PE 20:1_22:4

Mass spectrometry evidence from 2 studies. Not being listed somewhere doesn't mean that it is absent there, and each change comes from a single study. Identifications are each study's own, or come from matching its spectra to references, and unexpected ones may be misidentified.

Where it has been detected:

whole body (Haemonchus contortus)  1 study
liver (Mus musculus)  1 study
brain (Mus musculus)  1 study